## Caenorhabditis elegans zig-11 (Ig-like domain-containing protein)

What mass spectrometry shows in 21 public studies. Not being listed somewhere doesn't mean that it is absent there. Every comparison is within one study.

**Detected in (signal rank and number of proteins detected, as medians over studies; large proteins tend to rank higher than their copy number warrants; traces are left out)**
young adult — rank 920 of 4900 (3 studies, 610 to 3100)
whole organism — rank 960 of 4000 (6 studies, 350 to 2500)
whole body — rank 1200 of 5100 (4 studies, 920 to 2800)
whole animal — rank 1300 of 5000 (3 studies, 930 to 1600)
dauer larva — rank 1200 of 3100 (1 study)
adult worm — rank 980 of 2100 (1 study)
gonad — rank 1100 of 2500 (1 study)
intestine — rank 1200 of 2100 (1 study)
larva — rank 1600 of 3300 (1 study)

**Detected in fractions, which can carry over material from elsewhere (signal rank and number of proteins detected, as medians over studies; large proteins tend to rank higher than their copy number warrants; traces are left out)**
whole animal, polysomes — rank 840 of 2900 (1 study)

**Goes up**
adult day 10 vs adult day 1 [single whole adult Caenorhabditis elegans worms]: 3.4× (n=10)
adult day 5 vs adult day 1 [single whole adult Caenorhabditis elegans worms]: 2.5× (n=11)
adult day 12 vs adult day 2, both control RNAi [whole adult Caenorhabditis elegans worms fed E. coli HT115]: 1.9× (n=5)

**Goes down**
added Sip1 vs no added chaperone [soluble fraction of lysate from non-synchronized hsp-17 deletion Caenorhabditis elegans heated at 37 °C]: 1.8× (n=4)

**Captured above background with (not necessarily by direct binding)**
ENDU-2::EGFP pull-down vs control pull-down [anti-GFP immunoprecipitates from Caenorhabditis elegans animals]: quantified only in ENDU-2 IP (n=2)